Proteome of laser-microdissected tumor epithelium from human omental metastases of low-grade serous ovarian carcinoma (1 to 491 of 5895)

Low-grade serous ovarian carcinoma is an invasive, slow-growing cancer that can arise from serous borderline tumors and spreads to the omentum. Tumor epithelial cells were laser-microdissected from formalin-fixed, paraffin-embedded sections of omental metastases and profiled by label-free mass spectrometry. This approach is called Deep Visual Proteomics.

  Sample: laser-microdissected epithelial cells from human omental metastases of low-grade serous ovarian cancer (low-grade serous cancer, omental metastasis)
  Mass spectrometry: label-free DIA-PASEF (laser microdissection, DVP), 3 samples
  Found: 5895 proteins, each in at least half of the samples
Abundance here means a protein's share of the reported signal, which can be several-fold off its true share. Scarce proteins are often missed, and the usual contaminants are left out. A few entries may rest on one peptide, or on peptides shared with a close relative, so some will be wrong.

H2AX (Histone H2AX): 3.9%; H2BC18 (Histone H2B type 2-F): 3.8%; H4C1 (Histone H4): 2.2%; KRT19 (Keratin, type I cytoskeletal 19): 2.1%; ACTG1 (Actin, cytoplasmic 2): 1.7%; KRT8 (Keratin, type II cytoskeletal 8): 1.5%; S100A6 (Protein S100-A6): 1.4%; PKM (Pyruvate kinase PKM): 1.3%; KRT18 (Keratin, type I cytoskeletal 18): 1.2%; H3-3A (Histone H3.3): 1%; KRT7 (Keratin, type II cytoskeletal 7): 0.84%; EEF1A1 (Elongation factor 1-alpha 1): 0.83%; H1-0 (Histone H1.0): 0.74%; H1-2 (Histone H1.2): 0.66%; LMNA (Prelamin-A/C): 0.59%; UBB/UBC/RPS27A/… (Polyubiquitin-B): 0.52%; PLEC (Plectin): 0.52%; HSPA8 (Heat shock cognate 71 kDa protein): 0.51%; YWHAZ (14-3-3 protein zeta/delta): 0.51%; VIM (Vimentin): 0.5%; ANXA2 (Annexin A2): 0.49%.
PRDX1 (Peroxiredoxin-1): 0.47%; TUBB (Tubulin beta chain): 0.46%; NCL (Nucleolin): 0.45%; HSP90AA1 (Heat shock protein HSP 90-alpha): 0.43%; HNRNPC (Heterogeneous nuclear ribonucleoproteins C1/C2): 0.41%; CRIP1 (Cysteine-rich protein 1): 0.38%; TUBA1A (Tubulin alpha-1A chain): 0.37%; HNRNPA2B1 (Heterogeneous nuclear ribonucleoproteins A2/B1): 0.36%; TUBA4A (Tubulin alpha-4A chain): 0.35%; H3-7 (Histone H3-7): 0.35%; MACROH2A1 (Core histone macro-H2A.1): 0.34%; ANXA1 (Annexin A1): 0.34%; NPM1 (Nucleophosmin): 0.33%; TPM3 (Tropomyosin alpha-3 chain): 0.33%; LDHA (L-lactate dehydrogenase A chain): 0.32%; S100A10 (Protein S100-A10): 0.32%; SFPQ (Splicing factor, proline- and glutamine-rich): 0.31%; EEF2 (Elongation factor 2): 0.3%; ATP5F1B (ATP synthase F(1) complex subunit beta, mitochondrial): 0.3%; ATP5F1A (ATP synthase F(1) complex subunit alpha, mitochondrial): 0.3%; HSPB1 (Heat shock protein beta-1): 0.3%.
H1-5 (Histone H1.5): 0.28%; LMNB2 (Lamin-B2): 0.28%; H2BC11 (Histone H2B type 1-J): 0.28%; ENO1 (Alpha-enolase): 0.28%; H2AC21 (Histone H2A type 2-B): 0.27%; PRDX6 (Peroxiredoxin-6): 0.26%; HSPA5 (Endoplasmic reticulum chaperone BiP): 0.26%; HSP90AB1 (Heat shock protein HSP 90-beta): 0.25%; HSPA1A (Heat shock 70 kDa protein 1A): 0.25%; ALG13 (UDP-N-acetylglucosamine transferase subunit ALG13): 0.25%, detected in 2 of 3; ANXA5 (Annexin A5): 0.24%; PRDX5 (Peroxiredoxin-5, mitochondrial): 0.22%; HNRNPU (Heterogeneous nuclear ribonucleoprotein U): 0.22%; ASS1 (Argininosuccinate synthase): 0.22%; LDHB (L-lactate dehydrogenase B chain): 0.21%; SLC25A5 (ADP/ATP translocase 2): 0.21%; YWHAB (14-3-3 protein beta/alpha): 0.2%; TAGLN2 (Transgelin-2): 0.2%; PPIA (Peptidyl-prolyl cis-trans isomerase A): 0.2%; TUFM (Elongation factor Tu, mitochondrial): 0.2%; PGK1 (Phosphoglycerate kinase 1): 0.19%.
S100A4 (Protein S100-A4): 0.19%; HMGB1 (High mobility group protein B1): 0.19%; HSPE1 (10 kDa heat shock protein, mitochondrial): 0.18%; GAPDH (Glyceraldehyde-3-phosphate dehydrogenase): 0.18%; ALDOA (Fructose-bisphosphate aldolase A): 0.18%; LMNB1 (Lamin-B1): 0.18%; TGM2 (Protein-glutamine gamma-glutamyltransferase 2): 0.18%; PEBP1 (Phosphatidylethanolamine-binding protein 1): 0.18%; TPM4 (Tropomyosin alpha-4 chain): 0.17%; APOC3 (Apolipoprotein C-III): 0.17%; AHCY (Adenosylhomocysteinase): 0.16%; PFN1 (Profilin-1): 0.16%; FN1 (Fibronectin): 0.16%; LGALS3 (Galectin-3): 0.16%; XRCC5 (X-ray repair cross-complementing protein 5): 0.15%; TPI1 (Triosephosphate isomerase): 0.15%; H2AC20/H2AC18 (Histone H2A type 2-C): 0.15%; RPL8 (Large ribosomal subunit protein uL2): 0.15%; TMSB4X/TMSB10 (Thymosin beta-4): 0.15%; HNRNPK (Heterogeneous nuclear ribonucleoprotein K): 0.14%; NUCKS1 (Nuclear ubiquitous casein and cyclin-dependent kinase substrate 1): 0.14%.
AHNAK (Neuroblast differentiation-associated protein AHNAK): 0.14%; HSP90B1 (Endoplasmin): 0.14%; PDIA3 (Protein disulfide-isomerase A3): 0.14%; PPA1 (Inorganic pyrophosphatase): 0.14%; GPI (Glucose-6-phosphate isomerase): 0.14%; MDH2 (Malate dehydrogenase, mitochondrial): 0.14%; PRDX3 (Thioredoxin-dependent peroxide reductase, mitochondrial): 0.14%; HSPD1 (60 kDa heat shock protein, mitochondrial): 0.14%; HNRNPM (Heterogeneous nuclear ribonucleoprotein M): 0.13%; EPPK1 (Epiplakin): 0.13%; TKT (Transketolase): 0.13%; MT-CO2 (Cytochrome c oxidase subunit 2): 0.13%; CFL1 (Cofilin-1): 0.13%; DDX39B (Spliceosome RNA helicase DDX39B): 0.13%; HBA1 (Hemoglobin subunit alpha): 0.13%; RPL15 (Large ribosomal subunit protein eL15): 0.13%; MYH9 (Myosin-9): 0.13%; CALM1/CALM2/CALM3 (Calmodulin-1): 0.13%; RPL10A (Large ribosomal subunit protein uL1): 0.13%; FBLL1 (RNA 2'-O-methyltransferase FBLL1): 0.12%; XIRP1 (Xin actin-binding repeat-containing protein 1): 0.12%.
ACTBL2 (Beta-actin-like protein 2): 0.12%; RPL6 (Large ribosomal subunit protein eL6): 0.12%; MSN (Moesin): 0.12%; HNRNPA1 (Heterogeneous nuclear ribonucleoprotein A1): 0.12%; RPL7 (Large ribosomal subunit protein uL30): 0.11%; FLNA (Filamin-A): 0.11%; RPSA (Small ribosomal subunit protein uS2): 0.11%; SIPA1 (Signal-induced proliferation-associated protein 1): 0.11%; RPS3 (Small ribosomal subunit protein uS3): 0.11%; RPL23A (Large ribosomal subunit protein uL23): 0.11%; RPS13 (Small ribosomal subunit protein uS15): 0.11%; YWHAE (14-3-3 protein epsilon): 0.11%; EIF4A1 (Eukaryotic initiation factor 4A-I): 0.11%; SNRPGP15/SNRPG (Putative small nuclear ribonucleoprotein G-like protein 15): 0.11%; ARPC3 (Actin-related protein 2/3 complex subunit 3): 0.1%; HMGA1 (High mobility group protein HMG-I/HMG-Y): 0.1%; RBMX (RNA-binding motif protein, X chromosome): 0.1%; MYL6 (Myosin light polypeptide 6): 0.1%; LGALS1 (Galectin-1): 0.1%; MDH1 (Malate dehydrogenase, cytoplasmic): 0.1%; DDX17 (Probable ATP-dependent RNA helicase DDX17): 0.1%.
PRDX2 (Peroxiredoxin-2): 0.098%; NONO (Non-POU domain-containing octamer-binding protein): 0.098%; TRIM28 (Transcription intermediary factor 1-beta): 0.098%; PSME1 (Proteasome activator complex subunit 1): 0.098%; EZR (Ezrin): 0.098%; SNRPD2 (Small nuclear ribonucleoprotein Sm D2): 0.098%; HADHB (Trifunctional enzyme subunit beta, mitochondrial): 0.096%; HP1BP3 (Heterochromatin protein 1-binding protein 3): 0.096%; RPS15A (Small ribosomal subunit protein uS8): 0.095%; RPL13 (Large ribosomal subunit protein eL13): 0.095%; HNRNPD (Heterogeneous nuclear ribonucleoprotein D0): 0.095%; APEX1 (DNA repair nuclease/redox regulator APEX1): 0.095%; GANAB (Neutral alpha-glucosidase AB): 0.094%; PPIB (Peptidyl-prolyl cis-trans isomerase B): 0.094%; SRSF3 (Serine/arginine-rich splicing factor 3): 0.094%; ACTN4 (Alpha-actinin-4): 0.093%; PHB2 (Prohibitin-2): 0.091%; RAN (GTP-binding nuclear protein Ran): 0.09%; RPS25 (Small ribosomal subunit protein eS25): 0.09%; PHB1 (Prohibitin 1): 0.09%; NOP56 (Nucleolar protein 56): 0.089%.
TUBB3 (Tubulin beta-3 chain): 0.089%; CAPN1 (Calpain-1 catalytic subunit): 0.089%; RPL26 (Large ribosomal subunit protein uL24): 0.088%; COL3A1 (Collagen alpha-1(III) chain): 0.088%; DHX9 (ATP-dependent RNA helicase A): 0.087%; RPL27A (Large ribosomal subunit protein uL15): 0.086%; RPS9 (Small ribosomal subunit protein uS4): 0.086%; RPS19 (Small ribosomal subunit protein eS19): 0.086%; SNU13 (NHP2-like protein 1): 0.086%; SNRNP70 (U1 small nuclear ribonucleoprotein 70 kDa): 0.085%; RPS8 (Small ribosomal subunit protein eS8): 0.084%; RPL35 (Large ribosomal subunit protein uL29): 0.084%; RPL31 (Large ribosomal subunit protein eL31): 0.084%; EEF1G (Elongation factor 1-gamma): 0.083%; SRSF6 (Serine/arginine-rich splicing factor 6): 0.083%; TKTL2 (Transketolase-like protein 2): 0.083%, detected in 2 of 3; DLST (Dihydrolipoyllysine-residue succinyltransferase component of 2-oxoglutarate dehydrogenase complex, mitochondrial): 0.081%; S100A11 (Protein S100-A11): 0.081%; HDGF (Hepatoma-derived growth factor): 0.08%; RPS14 (Small ribosomal subunit protein uS11): 0.079%; AK2 (Adenylate kinase 2, mitochondrial): 0.079%.
HNRNPR (Heterogeneous nuclear ribonucleoprotein R): 0.079%; TUBB4B (Tubulin beta-4B chain): 0.079%; RPS6 (Small ribosomal subunit protein eS6): 0.079%; H2AZ1/H2AZ2 (Histone H2A.Z): 0.077%; CTNNA1 (Catenin alpha-1): 0.075%; MAL2 (Protein MAL2): 0.075%; SLC25A3 (Solute carrier family 25 member 3): 0.075%; UBA1 (Ubiquitin-like modifier-activating enzyme 1): 0.075%; ATP1A1 (Sodium/potassium-transporting ATPase subunit alpha-1): 0.075%; XRCC6 (X-ray repair cross-complementing protein 6): 0.075%; RABEP1 (Rab GTPase-binding effector protein 1): 0.074%; CS (Citrate synthase, mitochondrial): 0.074%; TMEM109 (Voltage-gated monoatomic cation channel TMEM109): 0.074%; CAPS (Calcyphosin): 0.073%; RPS18 (Small ribosomal subunit protein uS13): 0.073%; PML (Protein PML): 0.072%; CNDP2 (Cytosolic non-specific dipeptidase): 0.072%; P4HB (Protein disulfide-isomerase): 0.071%; WDR81 (WD repeat-containing protein 81): 0.071%; GATD3 (Glutamine amidotransferase-like class 1 domain-containing protein 3, mitochondrial): 0.071%; RPS4X (Small ribosomal subunit protein eS4, X isoform): 0.071%.
RPL18 (Large ribosomal subunit protein eL18): 0.071%; UQCRC1 (Cytochrome b-c1 complex subunit 1, mitochondrial): 0.07%; FUS (RNA-binding protein FUS): 0.07%; SORD (Sorbitol dehydrogenase): 0.07%; ACTN1 (Alpha-actinin-1): 0.069%; RACK1 (Small ribosomal subunit protein RACK1): 0.069%; PPL (Periplakin): 0.068%; TXN (Thioredoxin): 0.068%; H2BC1 (Histone H2B type 1-A): 0.068%; MATR3 (Matrin-3): 0.068%; CTSD (Cathepsin D): 0.068%; ALDH2 (Aldehyde dehydrogenase, mitochondrial): 0.068%; SET (Protein SET): 0.068%; HSPA9 (Stress-70 protein, mitochondrial): 0.067%; CTNNB1 (Catenin beta-1): 0.067%; RAB11B (Ras-related protein Rab-11B): 0.067%; IMPDH2 (Inosine-5'-monophosphate dehydrogenase 2): 0.067%; PRKDC (DNA-dependent protein kinase catalytic subunit): 0.067%; CLIC1 (Chloride intracellular channel protein 1): 0.066%; STIP1 (Stress-induced-phosphoprotein 1): 0.066%; EIF5A (Eukaryotic translation initiation factor 5A-1): 0.066%.
RPL38 (Large ribosomal subunit protein eL38): 0.066%; ACTG2 (Actin, gamma-enteric smooth muscle): 0.066%; ANP32A (Acidic leucine-rich nuclear phosphoprotein 32 family member A): 0.065%; SELENBP1 (Methanethiol oxidase): 0.065%; VCL (Vinculin): 0.065%; TAF15 (TATA-binding protein-associated factor 2N): 0.065%; VDAC2 (Non-selective voltage-gated ion channel VDAC2): 0.065%; ATP5F1C (ATP synthase F(1) complex subunit gamma, mitochondrial): 0.065%; MYH10 (Myosin-10): 0.065%; GOT2 (Aspartate aminotransferase, mitochondrial): 0.065%; IDH1 (Isocitrate dehydrogenase [NADP] cytoplasmic): 0.064%; GDI2 (Rab GDP dissociation inhibitor beta): 0.064%; SOD2 (Superoxide dismutase [Mn], mitochondrial): 0.064%; ATP5PO (ATP synthase peripheral stalk subunit OSCP, mitochondrial): 0.064%; RPS26 (Small ribosomal subunit protein eS26): 0.064%; BSG (Basigin): 0.064%; HSD17B10 (3-hydroxyacyl-CoA dehydrogenase type-2): 0.064%; NME1 (Nucleoside diphosphate kinase A): 0.064%; AFG2B (ATPase family gene 2 protein homolog B): 0.063%; CLTC (Clathrin heavy chain 1): 0.063%; PLS3 (Plastin-3): 0.062%.
PA2G4 (Proliferation-associated protein 2G4): 0.062%; PKP2 (Plakophilin-2): 0.062%; HNRNPL (Heterogeneous nuclear ribonucleoprotein L): 0.062%; TALDO1 (Transaldolase): 0.061%; APRT (Adenine phosphoribosyltransferase): 0.061%; RPL4 (Large ribosomal subunit protein uL4): 0.061%; MACROH2A2 (Core histone macro-H2A.2): 0.061%; GNG12 (Guanine nucleotide-binding protein G(I)/G(S)/G(O) subunit gamma-12): 0.061%; NNMT (Nicotinamide N-methyltransferase): 0.06%; SSBP1 (Single-stranded DNA-binding protein, mitochondrial): 0.06%; RPL19 (Large ribosomal subunit protein eL19): 0.06%; IDH2 (Isocitrate dehydrogenase [NADP], mitochondrial): 0.06%; RPL12 (Large ribosomal subunit protein uL11): 0.06%; FBL (rRNA 2'-O-methyltransferase fibrillarin): 0.059%; CBR1 (Carbonyl reductase [NADPH] 1): 0.059%; RPS16 (Small ribosomal subunit protein uS9): 0.059%; IGHG1 (Immunoglobulin heavy constant gamma 1): 0.059%; SNRPD3 (Small nuclear ribonucleoprotein Sm D3): 0.059%; CLU (Clusterin): 0.059%; MVP (Major vault protein): 0.058%; IQGAP1 (Ras GTPase-activating-like protein IQGAP1): 0.058%.
TMED10 (Transmembrane emp24 domain-containing protein 10): 0.058%; RPN1 (Dolichyl-diphosphooligosaccharide--protein glycosyltransferase subunit 1): 0.058%; RPS20 (Small ribosomal subunit protein uS10): 0.057%; NOP58 (Nucleolar protein 58): 0.057%; AKR1E2 (1,5-anhydro-D-fructose reductase): 0.056%; ILF2 (Interleukin enhancer-binding factor 2): 0.056%; UBE2N (Ubiquitin-conjugating enzyme E2 N): 0.056%; PCBP1 (Poly(rC)-binding protein 1): 0.056%; KHSRP (Far upstream element-binding protein 2): 0.056%; CTSB (Cathepsin B): 0.055%; HNRNPA3 (Heterogeneous nuclear ribonucleoprotein A3): 0.055%; DPYSL2 (Dihydropyrimidinase-related protein 2): 0.054%; SUMO1 (Small ubiquitin-related modifier 1): 0.054%; RAD23B (UV excision repair protein RAD23 homolog B): 0.054%; BRD10 (Uncharacterized bromodomain-containing protein 10): 0.054%; SOD1 (Superoxide dismutase [Cu-Zn]): 0.054%; CAPN2 (Calpain-2 catalytic subunit): 0.054%; RAC1 (Ras-related C3 botulinum toxin substrate 1): 0.054%; EEF1D (Elongation factor 1-delta): 0.053%; CAPNS1 (Calpain small subunit 1): 0.053%; SHMT2 (Serine hydroxymethyltransferase, mitochondrial): 0.053%.
SRSF2 (Serine/arginine-rich splicing factor 2): 0.053%; SNRPN (Small nuclear ribonucleoprotein-associated protein N): 0.053%; PARK7 (Parkinson disease protein 7): 0.053%; PTBP1 (Polypyrimidine tract-binding protein 1): 0.052%; GLS2 (Glutaminase liver isoform, mitochondrial): 0.052%; SRI (Sorcin): 0.052%; GSN (Gelsolin): 0.052%; CALR (Calreticulin): 0.052%; PARP1 (Poly [ADP-ribose] polymerase 1): 0.052%; EPHX1 (Epoxide hydrolase 1): 0.051%; GSS (Glutathione synthetase): 0.051%; RAB1A (Ras-related protein Rab-1A): 0.051%; RPL23 (Large ribosomal subunit protein uL14): 0.051%; GNA13 (Guanine nucleotide-binding protein subunit alpha-13): 0.05%; ALDH9A1 (4-trimethylaminobutyraldehyde dehydrogenase): 0.05%; SRSF7 (Serine/arginine-rich splicing factor 7): 0.05%; HNRNPA0 (Heterogeneous nuclear ribonucleoprotein A0): 0.05%; COL6A3 (Collagen alpha-3(VI) chain): 0.05%; HNRNPF (Heterogeneous nuclear ribonucleoprotein F): 0.049%; ARF4 (ADP-ribosylation factor 4): 0.049%; TMPO (Lamina-associated polypeptide 2, isoforms beta/gamma): 0.049%.
ALKBH7 (Alpha-ketoglutarate-dependent dioxygenase alkB homolog 7, mitochondrial): 0.049%; RALY (RNA-binding protein Raly): 0.048%; GNB2 (Guanine nucleotide-binding protein G(I)/G(S)/G(T) subunit beta-2): 0.048%; TACSTD2 (Tumor-associated calcium signal transducer 2): 0.048%; COL12A1 (Collagen alpha-1(XII) chain): 0.048%; CCT5 (T-complex protein 1 subunit epsilon): 0.048%; PAFAH1B3 (Platelet-activating factor acetylhydrolase IB subunit alpha1): 0.048%; PCBP2 (Poly(rC)-binding protein 2): 0.047%; RPL34 (Large ribosomal subunit protein eL34): 0.047%; LIN7C (Protein lin-7 homolog C): 0.047%; TRA2B (Transformer-2 protein homolog beta): 0.047%; TSTD1 (Thiosulfate:glutathione sulfurtransferase): 0.047%; H2BC26 (Histone H2B type 3-B): 0.047%, detected in 2 of 3; ETFB (Electron transfer flavoprotein subunit beta): 0.046%; PHGDH (D-3-phosphoglycerate dehydrogenase): 0.046%; BCAM (Basal cell adhesion molecule): 0.046%; TCP1 (T-complex protein 1 subunit alpha): 0.046%; AK3 (GTP:AMP phosphotransferase AK3, mitochondrial): 0.046%; CCAR2 (Cell cycle and apoptosis regulator protein 2): 0.046%; CANX (Calnexin): 0.046%; MYH14 (Myosin-14): 0.046%.
ARPC4 (Actin-related protein 2/3 complex subunit 4): 0.046%; ANXA7 (Annexin A7): 0.046%; RSL1D1 (Ribosomal L1 domain-containing protein 1): 0.045%; RPS7 (Small ribosomal subunit protein eS7): 0.045%; CD74 (HLA class II histocompatibility antigen gamma chain): 0.045%; RBM39 (RNA-binding protein 39): 0.045%; AHSG (Alpha-2-HS-glycoprotein): 0.044%; ECHS1 (Enoyl-CoA hydratase, mitochondrial): 0.044%; SPON1 (Spondin-1): 0.044%; FGB (Fibrinogen beta chain): 0.044%; RUVBL2 (RuvB-like 2): 0.044%; LASP1 (LIM and SH3 domain protein 1): 0.044%; ABHD14B (Putative protein-lysine deacylase ABHD14B): 0.044%; KCTD12 (BTB/POZ domain-containing protein KCTD12): 0.044%; ATIC (Bifunctional purine biosynthesis protein ATIC): 0.044%; RAB35 (Ras-related protein Rab-35): 0.044%; APOA1 (Apolipoprotein A-I): 0.043%; CCT6A (T-complex protein 1 subunit zeta): 0.043%; DDOST (Dolichyl-diphosphooligosaccharide--protein glycosyltransferase 48 kDa subunit): 0.043%; DKC1 (H/ACA ribonucleoprotein complex subunit DKC1): 0.043%; PRKCSH (Glucosidase 2 subunit beta): 0.043%.
HNRNPH1 (Heterogeneous nuclear ribonucleoprotein H): 0.043%; JUP (Junction plakoglobin): 0.043%; RPS11 (Small ribosomal subunit protein uS17): 0.043%; RPS3A (Small ribosomal subunit protein eS1): 0.043%; ACTR3 (Actin-related protein 3): 0.043%; SNRPD1 (Small nuclear ribonucleoprotein Sm D1): 0.043%; HK1 (Hexokinase-1): 0.043%; PGRMC1 (Membrane-associated progesterone receptor component 1): 0.043%; VAT1 (Synaptic vesicle membrane protein VAT-1 homolog): 0.043%; ANXA4 (Annexin A4): 0.043%; DSP (Desmoplakin): 0.042%; CRABP2 (Cellular retinoic acid-binding protein 2): 0.042%; TMED9 (Transmembrane emp24 domain-containing protein 9): 0.042%; Q8N1Y9 (Putative uncharacterized protein FLJ37218): 0.042%; PSMA1 (Proteasome subunit alpha type-1): 0.042%; U2AF1 (Splicing factor U2AF 35 kDa subunit): 0.042%; CRYZ (Quinone oxidoreductase): 0.042%; FABP5 (Fatty acid-binding protein 5): 0.042%; RPL30 (Large ribosomal subunit protein eL30): 0.042%; EIF4A3 (Eukaryotic initiation factor 4A-III): 0.042%; LTA4H (Leukotriene A-4 hydrolase): 0.042%.
CCT3 (T-complex protein 1 subunit gamma): 0.041%; GSTP1 (Glutathione S-transferase P): 0.041%; ATP6V1A (V-type proton ATPase catalytic subunit A): 0.041%; MYL12B/MYL12A (Myosin regulatory light chain 12B): 0.041%; CCT8 (T-complex protein 1 subunit theta): 0.041%; HSP90AB2P (Putative heat shock protein HSP 90-beta 2): 0.041%; CCT4 (T-complex protein 1 subunit delta): 0.041%; RPLP0 (Large ribosomal subunit protein uL10): 0.041%; DPYSL3 (Dihydropyrimidinase-related protein 3): 0.041%; COX6C (Cytochrome c oxidase subunit 6C): 0.041%; ALYREF (THO complex subunit 4): 0.041%; ANXA11 (Annexin A11): 0.041%; RPL27 (Large ribosomal subunit protein eL27): 0.04%; RPL7A (Large ribosomal subunit protein eL8): 0.04%; DDX1 (ATP-dependent RNA helicase DDX1): 0.04%; LGALS3BP (Galectin-3-binding protein): 0.04%; PSMA4 (Proteasome subunit alpha type-4): 0.04%; MIF (Macrophage migration inhibitory factor): 0.04%; CTTN (Src substrate cortactin): 0.04%; COX5B (Cytochrome c oxidase subunit 5B, mitochondrial): 0.04%; RPL3 (Large ribosomal subunit protein uL3): 0.04%.
FUBP1 (Far upstream element-binding protein 1): 0.04%; SERPINA1 (Alpha-1-antitrypsin): 0.04%; ARL6IP5 (PRA1 family protein 3): 0.04%; GSTO1 (Glutathione S-transferase omega-1): 0.04%; SF3B1 (Splicing factor 3B subunit 1): 0.04%; ARF3/ARF1 (ADP-ribosylation factor 3): 0.039%; WDR1 (WD repeat-containing protein 1): 0.039%; ILF3 (Interleukin enhancer-binding factor 3): 0.039%; NOLC1 (Nucleolar and coiled-body phosphoprotein 1): 0.039%; SSB (Lupus La protein): 0.039%; STT3A (Dolichyl-diphosphooligosaccharide--protein glycosyltransferase subunit STT3A): 0.039%; NUMA1 (Nuclear mitotic apparatus protein 1): 0.039%; RPL35A (Large ribosomal subunit protein eL33): 0.039%; RPS2 (Small ribosomal subunit protein uS5): 0.039%; SPTAN1 (Spectrin alpha chain, non-erythrocytic 1): 0.039%; COX4I1 (Cytochrome c oxidase subunit 4 isoform 1, mitochondrial): 0.039%; NDUFC2 (NADH dehydrogenase [ubiquinone] 1 subunit C2): 0.039%; ARPC2 (Actin-related protein 2/3 complex subunit 2): 0.039%; ACO2 (Aconitate hydratase, mitochondrial): 0.038%; LANCL1 (Glutathione S-transferase LANCL1): 0.038%; IGHA1 (Immunoglobulin heavy constant alpha 1): 0.038%.
LRPPRC (Leucine-rich PPR motif-containing protein, mitochondrial): 0.038%; ORM1 (Alpha-1-acid glycoprotein 1): 0.038%; CTNND1 (Catenin delta-1): 0.038%; THRAP3 (Thyroid hormone receptor-associated protein 3): 0.037%; ELAVL1 (ELAV-like protein 1): 0.037%; SMC1A (Structural maintenance of chromosomes protein 1A): 0.037%; PFKP (ATP-dependent 6-phosphofructokinase, platelet type): 0.037%; NUP93 (Nuclear pore complex protein Nup93): 0.037%; HMGN1 (Non-histone chromosomal protein HMG-14): 0.037%; RUVBL1 (RuvB-like 1): 0.037%; SARNP (SAP domain-containing ribonucleoprotein): 0.037%; HAS1 (Hyaluronan synthase 1): 0.037%; CSE1L (Exportin-2): 0.037%; RAP1B (Ras-related protein Rap-1b): 0.037%; TMEM43 (Transmembrane protein 43): 0.037%; DDAH1 (N(G),N(G)-dimethylarginine dimethylaminohydrolase 1): 0.037%; ITGA3 (Integrin alpha-3): 0.036%; ANXA3 (Annexin A3): 0.036%; SND1 (Staphylococcal nuclease domain-containing protein 1): 0.036%; TPM1 (Tropomyosin alpha-1 chain): 0.036%; CD9 (CD9 antigen): 0.036%.
SPTBN1 (Spectrin beta chain, non-erythrocytic 1): 0.036%; CKAP4 (Cytoskeleton-associated protein 4): 0.036%; COPA (Coatomer subunit alpha): 0.036%; PCBD1 (Pterin-4-alpha-carbinolamine dehydratase): 0.036%; FAN1 (Fanconi-associated nuclease 1): 0.036%; MAPK1 (Mitogen-activated protein kinase 1): 0.036%; LYPLA1 (Acyl-protein thioesterase 1): 0.036%; FLNC (Filamin-C): 0.036%; DECR1 (2,4-dienoyl-CoA reductase [(3E)-enoyl-CoA-producing], mitochondrial): 0.035%; RPS28 (Small ribosomal subunit protein eS28): 0.035%; BDH2 (Dehydrogenase/reductase SDR family member 6): 0.035%; HNRNPDL (Heterogeneous nuclear ribonucleoprotein D-like): 0.035%; MUC1 (Mucin-1): 0.035%; HP (Haptoglobin): 0.035%; RHOA (Transforming protein RhoA): 0.035%; PYGB (Glycogen phosphorylase, brain form): 0.035%; RPL32 (Large ribosomal subunit protein eL32): 0.035%; RRS1 (Ribosome biogenesis regulatory protein homolog): 0.035%; EPRS1 (Bifunctional glutamate/proline--tRNA ligase): 0.035%; GNAI2 (Guanine nucleotide-binding protein G(i) subunit alpha-2): 0.035%; PRMT1 (Protein arginine N-methyltransferase 1): 0.035%.
ADH5 (Alcohol dehydrogenase class-3): 0.035%; IVD (Isovaleryl-CoA dehydrogenase, mitochondrial): 0.035%; SF3B6 (Splicing factor 3B subunit 6): 0.035%; CRIP2 (Cysteine-rich protein 2): 0.035%; HNRNPUL2 (Heterogeneous nuclear ribonucleoprotein U-like protein 2): 0.035%; HADHA (Trifunctional enzyme subunit alpha, mitochondrial): 0.034%; THSD4 (Thrombospondin type-1 domain-containing protein 4): 0.034%; SHMT1 (Serine hydroxymethyltransferase, cytosolic): 0.034%; SUB1 (Activated RNA polymerase II transcriptional coactivator p15): 0.034%; DDX5 (Probable ATP-dependent RNA helicase DDX5): 0.034%; TBCC (Tubulin-specific chaperone C): 0.034%; BANF1 (Barrier-to-autointegration factor): 0.034%; RCC1 (Regulator of chromosome condensation): 0.034%; CYB5R3 (NADH-cytochrome b5 reductase 3): 0.034%; PGAM1 (Phosphoglycerate mutase 1): 0.034%; DDB1 (DNA damage-binding protein 1): 0.033%; VDAC1 (Non-selective voltage-gated ion channel VDAC1): 0.033%; DARS1 (Aspartate--tRNA ligase, cytoplasmic): 0.033%; COL6A2 (Collagen alpha-2(VI) chain): 0.033%; LAMP1 (Lysosome-associated membrane glycoprotein 1): 0.033%; KHDRBS1 (KH domain-containing, RNA-binding, signal transduction-associated protein 1): 0.033%.
COPB2 (Coatomer subunit beta'): 0.033%; YWHAG (14-3-3 protein gamma): 0.033%; SUCLG1 (Succinate--CoA ligase [ADP/GDP-forming] subunit alpha, mitochondrial): 0.033%; ARHGDIA (Rho GDP-dissociation inhibitor 1): 0.033%; COX5A (Cytochrome c oxidase subunit 5A, mitochondrial): 0.033%; SRRT (Serrate RNA effector molecule homolog): 0.032%; TFAM (Transcription factor A, mitochondrial): 0.032%; CCDC6 (Coiled-coil domain-containing protein 6): 0.032%; BCAP31 (B-cell receptor-associated protein 31): 0.032%; CPNE3 (Copine-3): 0.032%; AKR1A1 (Aldo-keto reductase family 1 member A1): 0.032%; PDXK (Pyridoxal kinase): 0.032%; CAND1 (Cullin-associated NEDD8-dissociated protein 1): 0.032%; OTUB1 (Ubiquitin thioesterase OTUB1): 0.032%; ACADVL (Very long-chain specific acyl-CoA dehydrogenase, mitochondrial): 0.032%; CCT7 (T-complex protein 1 subunit eta): 0.032%; APMAP (Adipocyte plasma membrane-associated protein): 0.032%; ATP2B2 (Plasma membrane calcium-transporting ATPase 2): 0.032%; TPM2 (Tropomyosin beta chain): 0.032%; RAB14 (Ras-related protein Rab-14): 0.032%; CAPG (Macrophage-capping protein): 0.032%.
CCDC154 (Coiled-coil domain-containing protein 154): 0.031%; ATP1B1 (Sodium/potassium-transporting ATPase subunit beta-1): 0.031%; GLUD1 (Glutamate dehydrogenase 1, mitochondrial): 0.031%; ASPH (Aspartyl/asparaginyl beta-hydroxylase): 0.031%; TAGLN (Transgelin): 0.031%; UBE2I (SUMO-conjugating enzyme UBC9): 0.031%; VASP (Vasodilator-stimulated phosphoprotein): 0.031%; KATNAL2 (Katanin p60 ATPase-containing subunit A-like 2): 0.031%.

Histones and the epithelial keratins KRT19, KRT8, KRT18 and KRT7 are among the most abundant proteins. Type I collagen chains rank fairly high, which points to some carryover of surrounding stroma into the dissected tumor regions.